**Saccharomyces cerevisiae YCK1 Casein kinase I homolog 1**

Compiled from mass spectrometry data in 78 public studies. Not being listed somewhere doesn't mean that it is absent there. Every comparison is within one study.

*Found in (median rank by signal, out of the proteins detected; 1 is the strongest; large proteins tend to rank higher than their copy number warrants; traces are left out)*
- cultured cells: rank 1300 of 3300 (63 studies, middle half 1100 to 1700)
- colonies: rank 1400 of 2500 (1 study)

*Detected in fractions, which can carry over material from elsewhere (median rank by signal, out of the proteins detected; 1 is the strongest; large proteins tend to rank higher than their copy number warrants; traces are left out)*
- cultured cells, vacuolar membrane: rank 280 of 2600 (1 study)
- cultured cells, insoluble fraction: rank 690 of 3000 (2 studies, 660 to 710)
- cultured cells, mitochondria: rank 710 of 3000 (3 studies, 560 to 1200)
- cultured cells, 6,000 g pellet: rank 890 of 4000 (1 study)
- cultured cells, 12,000 g pellet: rank 850 of 3600 (1 study)
- cultured cells, 1,000 g pellet: rank 950 of 3900 (1 study)
- cultured cells, carbonate-washed membranes: rank 830 of 2900 (1 study)
- cultured cells, 3,000 g pellet: rank 980 of 3900 (1 study)
- cultured cells, nucleus: rank 920 of 3400 (1 study)

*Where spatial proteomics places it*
- plasma membrane: yeast cells

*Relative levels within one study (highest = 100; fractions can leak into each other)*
- fractions of cultured cells: ER membranes, Rtn1 immunoisolation 100, carbonate-washed membranes 86, crude membranes 44, whole 23
- fractions of cultured cells: 100 kDa filter retentate 100, 30 kDa filter retentate 27, 50 kDa filter retentate 11
- fractions of cultured cells: 3,000 g pellet 100, 1,000 g pellet 95, 6,000 g pellet 93, 12,000 g pellet 75, down to cytosol 1

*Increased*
- nitrogen limitation (C/N 30) vs carbon limitation [Saccharomyces cerevisiae chemostat cultures at dilution rate 0.2 per hour]: 1.6x (n=2)

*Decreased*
- Zeocin vs untreated, in wild-type cells [chromatin fraction of alpha-factor G1-arrested Saccharomyces cerevisiae cells]: 1.3x (n=3)

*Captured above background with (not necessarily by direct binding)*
- eGFP-Atg8 pull-down (wild-type Ede1) vs untagged control [anti-GFP pull-downs from rapamycin-treated Saccharomyces cerevisiae cells]: 2.3x (n=4)
- Xrn1-TAP eluate vs total cell extract, post-diauxic shift [Xrn1-TAP affinity purifications from Saccharomyces cerevisiae (BY4741 background) vs total cell extracts of Saccharomyces cerevisiae Xrn1-TAP strain (BY4741 background)]: quantified only in Xrn1-TAP eluate (n=3)

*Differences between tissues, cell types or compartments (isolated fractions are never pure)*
- pellet vs supernatant fraction, unstressed [high-speed sedimentation fractions of cross-linked lysate of Saccharomyces cerevisiae cells expressing Myc-tagged Tpk3]: 2.8x higher (n=3)

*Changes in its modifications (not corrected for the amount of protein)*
- S39 phosphorylation (P23291): nitrogen starvation vs exponential growth, wild type [Saccharomyces cerevisiae wild-type cells grown in synthetic dextrose complete medium]: 1.8x lower (n=6)
- S422 phosphorylation (P23291): 8 days of starvation vs exponential growth, both untreated [Saccharomyces cerevisiae cells grown in SD medium]: 4x lower (n=3)
- S493 phosphorylation (P23291): heat shock vs exponential growth, both untreated [Saccharomyces cerevisiae cells grown in SD medium]: 2.5x lower (n=3)
- S522 phosphorylation (P23291): 8 days of starvation vs exponential growth, both untreated [Saccharomyces cerevisiae cells grown in SD medium]: 1.7x lower (n=3)
- S522 phosphorylation (P23291): starvation vs exponential growth [Saccharomyces cerevisiae BY4741 cells]: 2.4x higher (n=2)
- S523 phosphorylation (P23291): starvation vs exponential growth [Saccharomyces cerevisiae BY4741 cells]: 1.8x higher (n=2)
- S527 phosphorylation (P23291): starvation vs exponential growth [Saccharomyces cerevisiae BY4741 cells]: 2.8x higher (n=2)